**Homo sapiens ANGPTL8 (Angiopoietin-like protein 8)**

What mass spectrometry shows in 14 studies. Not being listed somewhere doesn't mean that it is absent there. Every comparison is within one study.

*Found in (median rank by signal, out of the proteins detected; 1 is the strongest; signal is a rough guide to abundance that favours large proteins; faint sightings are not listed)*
liver spheroids | #1300 of 3700 (2 studies, 890 to 1800)
hepatocyte spheroids | #1300 of 3700 (1 study)
HepG2 cells | #3400 of 8500 (3 studies, 500 to 5600)
VL-17A cells | #3500 of 6100 (1 study)

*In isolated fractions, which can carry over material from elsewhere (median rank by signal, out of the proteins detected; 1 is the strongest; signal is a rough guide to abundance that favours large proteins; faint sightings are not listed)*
MIHA cells, extracellular vesicles | #50 of 1800 (1 study)

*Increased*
extracellular vesicles from conditioned medium of human bone marrow mesenchymal stromal cells vs extracellular vesicles prepared from unconditioned platelet lysate-supplemented culture medium | active MSC-EV preparations vs platelet lysate EV control | 1.6× (n=3)
human C3A hepatocellular carcinoma cells | 3D culture vs 2D culture | 2× (n=3)
in vitro differentiated human SGBS adipocytes | 10 µM TBBPS vs DMSO (8 days) | 2.2× (n=4)
in vitro differentiated human SGBS adipocytes | 10 µM TCBPS vs DMSO (8 days) | 2.3× (n=4)
human VL-17A cells (HepG2 derivative overexpressing alcohol dehydrogenase and CYP2E1) | 100 mM ethanol for 48 h vs untreated | 1.7× (n=5)

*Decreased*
human Hep3B hepatoma cells with endogenous PNPLA3 (HiBiT-tagged) | PNPLA3-I148M vs wild-type PNPLA3 | 2.1× (n=8)
human Hep3B hepatoma cells with endogenous PNPLA3 (HiBiT-tagged) | PNPLA3-I148M vs wild-type PNPLA3, both treated with oleic acid for 16 h | 1.4× (n=8)
3D spheroids of primary human hepatocytes | serum-free substitute vs fetal bovine serum at seeding, 3 weeks culture | 1.9× (n=4)
formalin-fixed paraffin-embedded liver tissue from patients with hepatocellular carcinoma | lymphocyte-rich hepatocellular carcinoma vs adjacent normal tissue | 2.2× (n=13)
in vitro differentiated human SGBS adipocytes | 10 µM TBBPA vs DMSO (8 days) | 5.6× (n=4)
in vitro differentiated human SGBS adipocytes | 10 µM TCBPA vs DMSO (8 days) | 9× (n=4)